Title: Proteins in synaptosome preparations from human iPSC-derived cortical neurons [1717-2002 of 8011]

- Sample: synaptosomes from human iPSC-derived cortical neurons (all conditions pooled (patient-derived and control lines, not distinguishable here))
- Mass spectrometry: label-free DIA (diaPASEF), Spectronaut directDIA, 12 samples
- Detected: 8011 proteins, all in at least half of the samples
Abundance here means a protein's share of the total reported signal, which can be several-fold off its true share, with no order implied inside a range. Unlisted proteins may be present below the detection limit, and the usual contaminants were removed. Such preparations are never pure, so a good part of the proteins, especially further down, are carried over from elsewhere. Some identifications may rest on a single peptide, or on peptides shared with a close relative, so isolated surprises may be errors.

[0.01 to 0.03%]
- ACAD8 – Isobutyryl-CoA dehydrogenase, mitochondrial: usual location: mitochondrion
- ACOX1 – Peroxisomal acyl-coenzyme A oxidase 1: usual location: peroxisome
- ACSL4 – Long-chain-fatty-acid--CoA ligase 4: usual location: mitochondrion and peroxisome
- ACSS1 – Acetyl-coenzyme A synthetase 2-like, mitochondrial: usual location: mitochondrion
- AFG2B – ATPase family gene 2 protein homolog B: usual location: cytoplasm and cytoskeleton
- AFG3L2 – Mitochondrial inner membrane m-AAA protease component AFG3L2: usual location: mitochondrion
- AGPAT1 – 1-acyl-sn-glycerol-3-phosphate acyltransferase alpha: usual location: endoplasmic reticulum
- AHNAK – Neuroblast differentiation-associated protein AHNAK: usual location: nucleus
- AHNAK2 – Protein AHNAK2: usual location: nucleus
- AKR7A3 – Aldo-keto reductase family 7 member A3: usual location: cytoplasm
- ALDH1B1 – Aldehyde dehydrogenase X, mitochondrial: usual location: mitochondrion
- ALDH3A2 – Aldehyde dehydrogenase family 3 member A2: usual location: microsome membrane and endoplasmic reticulum
- ANXA7 – Annexin A7
- AP3M1 – AP-3 complex subunit mu-1: usual location: Golgi and cytoplasmic vesicle membrane
- APC – Adenomatous polyposis coli protein: usual location: cell junction and adherens junction
- APPL1 – DCC-interacting protein 13-alpha: usual location: early endosome membrane and nucleus
- ARFGAP3 – ADP-ribosylation factor GTPase-activating protein 3: usual location: cytoplasm and Golgi
- ARHGAP35 – Rho GTPase-activating protein 35: usual location: cytoplasm and cytoskeleton
- ARHGEF2 – Rho guanine nucleotide exchange factor 2: usual location: cytoplasm and cytoskeleton
- ARSB – Arylsulfatase B: usual location: lysosome and cell surface
- ASPSCR1 – Tether containing UBX domain for GLUT4: usual location: endomembrane system and endoplasmic reticulum
- ATL1 – Atlastin-1: usual location: endoplasmic reticulum and Golgi
- ATP12A – Potassium-transporting ATPase alpha chain 2: usual location: apical cell membrane
- ATP5ME – ATP synthase F(0) complex subunit e, mitochondrial: usual location: mitochondrion
- ATP6V0C – V-type proton ATPase 16 kDa proteolipid subunit c: usual location: cytoplasmic vesicle and clathrin-coated vesicle membrane
- ATP6V1G2 – V-type proton ATPase subunit G 2: usual location: melanosome and cytoplasmic vesicle
- ATXN2 – Ataxin-2: usual location: cytoplasm
- BAIAP2 – BAR/IMD domain-containing adapter protein 2: usual location: cytoplasm and membrane
- BAX – Apoptosis regulator BAX: usual location: mitochondrion and cytoplasm
- BCKDHA – 2-oxoisovalerate dehydrogenase subunit alpha, mitochondrial: usual location: mitochondrion
- BCS1L – Mitochondrial chaperone BCS1: usual location: mitochondrion
- BDH2 – Dehydrogenase/reductase SDR family member 6: usual location: cytoplasm
- CAB39 – Calcium-binding protein 39: usual location: cytoplasm
- CADM1 – Cell adhesion molecule 1: usual location: cell membrane and synapse
- CALB2 – Calretinin: usual location: synapse and cell projection
- CALU – Calumenin: usual location: endoplasmic reticulum and Golgi
- CAMSAP1 – Calmodulin-regulated spectrin-associated protein 1: usual location: cytoplasm and cytoskeleton
- CARHSP1 – Calcium-regulated heat-stable protein 1: usual location: cytoplasm and p-body
- CASP3 – Caspase-3: usual location: cytoplasm
- CAT – Catalase: usual location: peroxisome
- CBL – E3 ubiquitin-protein ligase CBL: usual location: cytoplasm and cell membrane
- CBX5 – Chromobox protein homolog 5: usual location: nucleus and chromosome
- CCDC134 – Coiled-coil domain-containing protein 134: usual location: endoplasmic reticulum and secreted
- CCDC51 – Mitochondrial potassium channel: usual location: mitochondrion
- CDC73 – Parafibromin: usual location: nucleus
- CDH4 – Cadherin-4: usual location: cell membrane
- CHD7 – Chromodomain-helicase-DNA-binding protein 7: usual location: nucleus and nucleolus
- CHMP1B – Charged multivesicular body protein 1b: usual location: cytoplasm and cytosol
- CHMP4A – Charged multivesicular body protein 4a: usual location: cytoplasmic vesicle membrane and late endosome membrane
- CLINT1 – Clathrin interactor 1: usual location: cytoplasm and perinuclear region
- CLN5 – Bis(monoacylglycero)phosphate synthase CLN5: usual location: lysosome and membrane
- CMAS – N-acylneuraminate cytidylyltransferase: usual location: nucleus
- CMTM4 – CKLF-like MARVEL transmembrane domain-containing protein 4: usual location: membrane
- CNN2 – Calponin-2
- COASY – Bifunctional coenzyme A synthase: usual location: cytoplasm and mitochondrion
- COBLL1 – Cordon-bleu protein-like 1
- COPA – Coatomer subunit alpha: usual location: cytoplasm and Golgi
- COPG1 – Coatomer subunit gamma-1: usual location: cytoplasm and Golgi
- COX17 – Cytochrome c oxidase copper chaperone: usual location: mitochondrion and cytoplasm
- CPT2 – Carnitine O-palmitoyltransferase 2, mitochondrial: usual location: mitochondrion
- CRYL1 – Lambda-crystallin homolog: usual location: cytoplasm
- CRYM – Ketimine reductase mu-crystallin: usual location: cytoplasm
- CSDE1 – Cold shock domain-containing protein E1: usual location: cytoplasm and stress granule
- CTIF – CBP80/20-dependent translation initiation factor: usual location: cytoplasm and perinuclear region
- CTPS1 – CTP synthase 1: usual location: cytoplasm and cytosol
- CWC15 – Spliceosome-associated protein CWC15 homolog: usual location: nucleus
- CYTH3 – Cytohesin-3: usual location: cytoplasm and cytosol
- CZIB – CXXC motif containing zinc binding protein
- DCAF8 – DDB1- and CUL4-associated factor 8: usual location: nucleus and cytoplasm
- DDT – D-dopachrome decarboxylase: usual location: cytoplasm
- DDX19A – ATP-dependent RNA helicase DDX19A: usual location: cytoplasm and nucleus
- DENR – Density-regulated protein: usual location: cytoplasm
- DES – Desmin: usual location: cytoplasm and myofibril
- DIAPH1 – Protein diaphanous homolog 1: usual location: cell membrane and cell projection
- DNAJB2 – DnaJ homolog subfamily B member 2: usual location: cytoplasm and nucleus
- DNAJC13 – DnaJ homolog subfamily C member 13: usual location: early endosome and early endosome membrane
- DNPH1 – 5-hydroxymethyl-dUMP N-hydrolase: usual location: cytoplasm and nucleus
- DPCD – Protein DPCD
- DPM1 – Dolichol-phosphate mannosyltransferase subunit 1: usual location: endoplasmic reticulum
- DTX3 – Probable E3 ubiquitin-protein ligase DTX3: usual location: cytoplasm
- EIF1AX – Eukaryotic translation initiation factor 1A, X-chromosomal: usual location: cytoplasm
- EIF3M – Eukaryotic translation initiation factor 3 subunit M: usual location: cytoplasm
- ELOC – Elongin-C: usual location: nucleus
- EMC4 – ER membrane protein complex subunit 4: usual location: endoplasmic reticulum
- ENTPD6 – Ectonucleoside triphosphate diphosphohydrolase 6: usual location: Golgi and secreted
- ERGIC1 – Endoplasmic reticulum-Golgi intermediate compartment protein 1: usual location: endoplasmic reticulum and Golgi
- ERP44 – Endoplasmic reticulum resident protein 44: usual location: endoplasmic reticulum
- ETHE1 – Persulfide dioxygenase ETHE1, mitochondrial: usual location: cytoplasm and nucleus
- EXOC8 – Exocyst complex component 8: usual location: cytoplasm and perinuclear region
- FAF1 – FAS-associated factor 1: usual location: nucleus
- FAF2 – FAS-associated factor 2: usual location: cytoplasm and lipid droplet
- FAHD2A – Oxaloacetate tautomerase FAHD2A, mitochondrial: usual location: mitochondrion
- FAM120A – Constitutive coactivator of PPAR-gamma-like protein 1: usual location: cytoplasm and cell membrane
- FAM98B – Protein FAM98B: usual location: nucleus and cytoplasm
- FKBP15 – FK506-binding protein 15: usual location: cytoplasm and cell projection
- FLII – Protein flightless-1 homolog: usual location: nucleus and cytoplasm
- FLNC – Filamin-C: usual location: cytoplasm and membrane
- FUBP3 – Far upstream element-binding protein 3: usual location: nucleus
- GALK1 – Galactokinase
- GFAP – Glial fibrillary acidic protein: usual location: cytoplasm
- GHITM – Growth hormone-inducible transmembrane protein: usual location: mitochondrion
- GIPC1 – PDZ domain-containing protein GIPC1: usual location: cytoplasm and membrane
- GLRX3 – Glutaredoxin-3: usual location: cytoplasm and cytosol
- GMPPB – Mannose-1-phosphate guanylyltransferase catalytic subunit beta: usual location: cytoplasm
- GMPR2 – GMP reductase 2
- GNB5 – Guanine nucleotide-binding protein subunit beta-5: usual location: membrane
- GNS – N-acetylglucosamine-6-sulfatase: usual location: lysosome
- GPD2 – Glycerol-3-phosphate dehydrogenase, mitochondrial: usual location: mitochondrion
- GPSM1 – G-protein-signaling modulator 1: usual location: cytoplasm and cytosol
- GSDME – Gasdermin-E: usual location: cell membrane and cytoplasm
- GTPBP1 – GTP-binding protein 1: usual location: cytoplasm
- GUK1 – Guanylate kinase: usual location: photoreceptor inner segment and cytoplasm
- H2AX – Histone H2AX: usual location: nucleus and chromosome
- HAGH – Hydroxyacylglutathione hydrolase, mitochondrial: usual location: mitochondrion and cytoplasm
- HDGF – Hepatoma-derived growth factor: usual location: nucleus and cytoplasm
- HECTD4 – Probable E3 ubiquitin-protein ligase HECTD4: usual location: membrane
- HINT2 – Adenosine 5'-monophosphoramidase HINT2: usual location: mitochondrion
- HMOX2 – Heme oxygenase 2: usual location: microsome membrane and endoplasmic reticulum
- HNRNPLL – Heterogeneous nuclear ribonucleoprotein L-like
- HOMER1 – Homer protein homolog 1: usual location: cytoplasm and postsynaptic density
- HOOK3 – Protein Hook homolog 3: usual location: cytoplasm and cytoskeleton
- HPCAL1 – Hippocalcin-like protein 1: usual location: membrane
- HPRT1 – Hypoxanthine-guanine phosphoribosyltransferase: usual location: cytoplasm
- INF2 – Inverted formin-2: usual location: cytoplasm and perinuclear region
- IRGQ – Immunity-related GTPase family Q protein: usual location: lysosome and cytoplasmic vesicle
- ITGB8 – Integrin beta-8: usual location: cell membrane
- KAZN – Kazrin: usual location: cytoplasm and cytoskeleton
- KCTD12 – BTB/POZ domain-containing protein KCTD12: usual location: presynaptic cell membrane and postsynaptic cell membrane
- KIDINS220 – Kinase D-interacting substrate of 220 kDa: usual location: membrane and late endosome
- LAMTOR3 – Ragulator complex protein LAMTOR3: usual location: late endosome membrane
- LINGO1 – Leucine-rich repeat and immunoglobulin-like domain-containing nogo receptor-interacting protein 1: usual location: cell membrane
- LMAN2 – Vesicular integral-membrane protein VIP36: usual location: endoplasmic reticulum and Golgi
- LRRC59 – Leucine-rich repeat-containing protein 59: usual location: microsome membrane and endoplasmic reticulum
- LRRFIP2 – Leucine-rich repeat flightless-interacting protein 2
- MAGI2 – Membrane-associated guanylate kinase, WW and PDZ domain-containing protein 2: usual location: cytoplasm and late endosome
- MAP1S – Microtubule-associated protein 1S: usual location: nucleus and cytoplasm
- MAP2K4 – Dual specificity mitogen-activated protein kinase kinase 4: usual location: cytoplasm and nucleus
- MBOAT7 – Membrane-bound acylglycerophosphatidylinositol O-acyltransferase MBOAT7: usual location: endoplasmic reticulum
- MCCC1 – Methylcrotonoyl-CoA carboxylase subunit alpha, mitochondrial: usual location: mitochondrion
- MFF – Mitochondrial fission factor: usual location: mitochondrion and peroxisome
- MRAS – Ras-related protein M-Ras: usual location: cell membrane
- MRPL23 – Large ribosomal subunit protein uL23m: usual location: mitochondrion
- MRPL39 – Large ribosomal subunit protein mL39: usual location: mitochondrion
- MRPL54 – Large ribosomal subunit protein mL54: usual location: mitochondrion
- MRPS11 – Small ribosomal subunit protein uS11m: usual location: mitochondrion
- MRPS18B – Small ribosomal subunit protein mS40: usual location: mitochondrion
- MRPS6 – Small ribosomal subunit protein bS6m: usual location: mitochondrion
- MTCH1 – Mitochondrial carrier homolog 1: usual location: mitochondrion
- MTPN – Myotrophin: usual location: cytoplasm and nucleus
- MYH9 – Myosin-9: usual location: cytoplasm and cytoskeleton
- MYO10 – Unconventional myosin-X: usual location: cytoplasm and cytosol
- NACA – Nascent polypeptide-associated complex subunit alpha, muscle-specific form: usual location: cytoplasm and nucleus
- NAE1 – NEDD8-activating enzyme E1 regulatory subunit: usual location: cell membrane
- NANS – N-acetylneuraminate-9-phosphate synthase
- NAPB – Beta-soluble NSF attachment protein: usual location: membrane
- NAV1 – Neuron navigator 1: usual location: cytoplasm and cytoskeleton
- NAXE – NAD(P)H-hydrate epimerase: usual location: mitochondrion and secreted
- NDUFB6 – NADH dehydrogenase [ubiquinone] 1 beta subcomplex subunit 6: usual location: mitochondrion
- NDUFB7 – NADH dehydrogenase [ubiquinone] 1 beta subcomplex subunit 7: usual location: mitochondrion
- NHERF1 – Na(+)/H(+) exchange regulatory cofactor NHE-RF1: usual location: cytoplasm and apical cell membrane
- NOP58 – Nucleolar protein 58: usual location: nucleus and nucleolus
- NOVA1 – RNA-binding protein Nova-1: usual location: nucleus
- NOVA2 – RNA-binding protein Nova-2: usual location: nucleus
- NPTN – Neuroplastin: usual location: cell membrane and postsynaptic density
- NRXN1 – Neurexin-1: usual location: presynaptic cell membrane
- NRXN3 – Neurexin-3: usual location: presynaptic cell membrane
- NUDT16 – U8 snoRNA-decapping enzyme: usual location: nucleus and nucleoplasm
- OGT – UDP-N-acetylglucosamine--peptide N-acetylglucosaminyltransferase 110 kDa subunit: usual location: nucleus and cytoplasm
- PAK5 – Serine/threonine-protein kinase PAK 5: usual location: mitochondrion and cytoplasm
- PCLO – Protein piccolo: usual location: presynaptic active zone
- PCYOX1L – Prenylcysteine oxidase 1-like: usual location: secreted
- PDCD5 – Programmed cell death protein 5
- PDE1A – Dual specificity calcium/calmodulin-dependent 3',5'-cyclic nucleotide phosphodiesterase 1A
- PDPK1 – 3-phosphoinositide-dependent protein kinase 1: usual location: cytoplasm and nucleus
- PEX14 – Peroxisomal membrane protein PEX14: usual location: peroxisome
- PFDN6 – Prefoldin subunit 6
- PGM2 – Phosphopentomutase: usual location: cytoplasm and cytosol
- PHF24 – PHD finger protein 24
- PHYH – Phytanoyl-CoA dioxygenase, peroxisomal: usual location: peroxisome
- PIP4K2A – Phosphatidylinositol 5-phosphate 4-kinase type-2 alpha: usual location: cell membrane and nucleus
- PIP5K1A – Phosphatidylinositol 4-phosphate 5-kinase type-1 alpha: usual location: cell membrane and cytoplasm
- PITPNA – Phosphatidylinositol transfer protein alpha isoform: usual location: cytoplasm and nucleus
- PLPPR4 – Phospholipid phosphatase-related protein type 4: usual location: postsynaptic density membrane
- PMPCA – Mitochondrial-processing peptidase subunit alpha: usual location: mitochondrion
- PPID – Peptidyl-prolyl cis-trans isomerase D: usual location: cytoplasm and nucleus
- PPM1G – Protein phosphatase 1G: usual location: cytoplasm and membrane
- PPP1R21 – Protein phosphatase 1 regulatory subunit 21: usual location: early endosome
- PPP1R9A – Neurabin-1: usual location: cytoplasm and cytoskeleton
- PREB – Guanine nucleotide-exchange factor SEC12: usual location: endoplasmic reticulum and nucleus
- PREP – Prolyl endopeptidase: usual location: cytoplasm
- PRRC2A – Protein PRRC2A: usual location: cytoplasm and nucleus
- PSMC3 – 26S proteasome regulatory subunit 6A: usual location: cytoplasm and nucleus
- PSMF1 – Proteasome inhibitor PI31 subunit: usual location: cytoplasm and endoplasmic reticulum
- PTCD3 – Small ribosomal subunit protein mS39: usual location: mitochondrion
- PTGR3 – Prostaglandin reductase 3: usual location: peroxisome
- PTK2 – Focal adhesion kinase 1: usual location: cell junction and focal adhesion
- PTK7 – Inactive tyrosine-protein kinase 7: usual location: membrane and cell junction
- PTP4A2 – Protein tyrosine phosphatase type IVA 2: usual location: cell membrane and early endosome
- PTPRZ1 – Receptor-type tyrosine-protein phosphatase zeta: usual location: cell membrane and secreted
- QKI – KH domain-containing RNA-binding protein QKI: usual location: nucleus and cytoplasm
- QPCTL – Glutaminyl-peptide cyclotransferase-like protein: usual location: Golgi
- RAB13 – Ras-related protein Rab-13: usual location: cell membrane and cytoplasmic vesicle membrane
- RAB21 – Ras-related protein Rab-21: usual location: endoplasmic reticulum and Golgi
- RAB23 – Ras-related protein Rab-23: usual location: cell membrane and cytoplasm
- RAB3C – Ras-related protein Rab-3C: usual location: cell membrane
- RAB6B – Ras-related protein Rab-6B: usual location: Golgi and endoplasmic reticulum
- RAI14 – Ankycorbin: usual location: cytoplasm and cytoskeleton
- RALGAPB – Ral GTPase-activating protein subunit beta
- RAP2C – Ras-related protein Rap-2c: usual location: cytoplasm and recycling endosome membrane
- RAPGEF2 – Rap guanine nucleotide exchange factor 2: usual location: cytoplasm and perinuclear region
- RAPH1 – Ras-associated and pleckstrin homology domains-containing protein 1: usual location: cell membrane and cell projection
- RBM12 – RNA-binding protein 12: usual location: nucleus
- RCAN1 – Calcipressin-1
- RCC2 – Protein RCC2: usual location: nucleus and nucleolus
- RDH14 – Retinol dehydrogenase 14
- RHOG – Rho-related GTP-binding protein RhoG: usual location: cell membrane
- RMDN3 – Regulator of microtubule dynamics protein 3: usual location: mitochondrion and cytoplasm
- RPS3A – Small ribosomal subunit protein eS1: usual location: cytoplasm and nucleus
- RPTOR – Regulatory-associated protein of mTOR: usual location: lysosome and cytoplasm
- RRAS2 – Ras-related protein R-Ras2: usual location: cell membrane and Golgi
- SCYL2 – SCY1-like protein 2: usual location: cytoplasmic vesicle and clathrin-coated vesicle
- SDHD – Succinate dehydrogenase [ubiquinone] cytochrome b small subunit, mitochondrial: usual location: mitochondrion
- SERPINB6 – Serpin B6: usual location: cytoplasm
- SF3A3 – Splicing factor 3A subunit 3: usual location: nucleus
- SGTA – Small glutamine-rich tetratricopeptide repeat-containing protein alpha: usual location: cytoplasm and nucleus
- SH3GLB2 – Endophilin-B2: usual location: cytoplasm
- SIRT2 – NAD-dependent protein deacetylase sirtuin-2: usual location: nucleus and cytoplasm
- SLAIN2 – SLAIN motif-containing protein 2: usual location: cytoplasm and cytoskeleton
- SLC11A2 – Natural resistance-associated macrophage protein 2: usual location: early endosome membrane and apical cell membrane
- SLC25A3 – Solute carrier family 25 member 3: usual location: mitochondrion
- SLC39A7 – Zinc transporter SLC39A7: usual location: endoplasmic reticulum and Golgi
- SMC1A – Structural maintenance of chromosomes protein 1A: usual location: nucleus and chromosome
- SNRPA1 – U2 small nuclear ribonucleoprotein A': usual location: nucleus
- SORBS1 – Sorbin and SH3 domain-containing protein 1: usual location: cell junction and adherens junction
- SPECC1L – Cytospin-A: usual location: cytoplasm and cytoskeleton
- SRI – Sorcin: usual location: cytoplasm and sarcoplasmic reticulum membrane
- SRM – Spermidine synthase
- SRP54 – Signal recognition particle subunit SRP54: usual location: nucleus and cytoplasm
- SRP68 – Signal recognition particle subunit SRP68: usual location: cytoplasm and nucleus
- SRSF10 – Serine/arginine-rich splicing factor 10: usual location: nucleus and cytoplasm
- SRSF12 – Serine/arginine-rich splicing factor 12: usual location: nucleus
- SSBP1 – Single-stranded DNA-binding protein, mitochondrial: usual location: mitochondrion
- STAM – Signal transducing adapter molecule 1: usual location: cytoplasm and early endosome membrane
- STAU2 – Double-stranded RNA-binding protein Staufen homolog 2: usual location: cytoplasm and nucleus
- STIM1 – Stromal interaction molecule 1: usual location: cell membrane and endoplasmic reticulum
- STK24 – Serine/threonine-protein kinase 24: usual location: cytoplasm and nucleus
- STMN4 – Stathmin-4: usual location: Golgi and cell projection
- SYNJ1 – Synaptojanin-1: usual location: cytoplasm and perinuclear region
- TARDBP – TAR DNA-binding protein 43: usual location: nucleus and cytoplasm
- THRAP3 – Thyroid hormone receptor-associated protein 3: usual location: nucleus and nucleoplasm
- THYN1 – Thymocyte nuclear protein 1: usual location: nucleus
- TIAL1 – Nucleolysin TIAR: usual location: nucleus and cytoplasm
- TMEM132A – Transmembrane protein 132A: usual location: Golgi and endoplasmic reticulum
- TMEM163 – Transmembrane protein 163: usual location: cytoplasmic vesicle and secretory vesicle
- TMX3 – Protein disulfide-isomerase TMX3: usual location: endoplasmic reticulum
- TNIK – TRAF2 and NCK-interacting protein kinase: usual location: nucleus and cytoplasm
- TOMM34 – Mitochondrial import receptor subunit TOM34: usual location: cytoplasm and mitochondrion
- TP53I11 – Tumor protein p53-inducible protein 11: usual location: membrane
- TPM4 – Tropomyosin alpha-4 chain: usual location: cytoplasm and cytoskeleton
- TRAPPC3 – Trafficking protein particle complex subunit 3: usual location: Golgi and endoplasmic reticulum
- TRAPPC4 – Trafficking protein particle complex subunit 4: usual location: postsynaptic cell membrane and Golgi
- TRIOBP – TRIO and F-actin-binding protein: usual location: nucleus and cytoplasm
- TRMT112 – Multifunctional methyltransferase subunit TRM112-like protein: usual location: nucleus and nucleoplasm
- TSG101 – Tumor susceptibility gene 101 protein: usual location: cytoplasm and early endosome membrane
- UBA3 – NEDD8-activating enzyme E1 catalytic subunit
- UBE2E3 – Ubiquitin-conjugating enzyme E2 E3: usual location: nucleus and cytoplasm
- UBE2Z – Ubiquitin-conjugating enzyme E2 Z: usual location: cytoplasm and nucleus
- UBFD1 – Ubiquitin domain-containing protein UBFD1
- UBL4A – Ubiquitin-like protein 4A: usual location: cytoplasm and cytosol
- USP7 – Ubiquitin carboxyl-terminal hydrolase 7: usual location: nucleus and cytoplasm
- VAC14 – Protein VAC14 homolog: usual location: endosome membrane and microsome membrane
- VANGL2 – Vang-like protein 2: usual location: cell membrane
- VPS11 – Vacuolar protein sorting-associated protein 11 homolog: usual location: endosome and late endosome membrane
- VPS18 – Vacuolar protein sorting-associated protein 18 homolog: usual location: late endosome membrane and lysosome
- VPS29 – Vacuolar protein sorting-associated protein 29: usual location: cytoplasm and membrane
- VPS33A – Vacuolar protein sorting-associated protein 33A: usual location: cytoplasmic vesicle and late endosome membrane
- WASH6P – WAS protein family homolog 6: usual location: early endosome membrane and recycling endosome membrane
- WDR77 – Methylosome protein WDR77: usual location: nucleus and cytoplasm
- WDR82 – WD repeat-containing protein 82: usual location: nucleus and chromosome
- WIPF3 – WAS/WASL-interacting protein family member 3: usual location: cytoplasm
- YARS2 – Tyrosine--tRNA ligase, mitochondrial: usual location: mitochondrion
- ZC2HC1A – Zinc finger C2HC domain-containing protein 1A
- ZCCHC3 – Zinc finger CCHC domain-containing protein 3: usual location: cytoplasm
- ZFR – Zinc finger RNA-binding protein: usual location: nucleus and cytoplasm
- ZNF326 – DBIRD complex subunit ZNF326: usual location: nucleus
- ZRANB2 – Zinc finger Ran-binding domain-containing protein 2: usual location: nucleus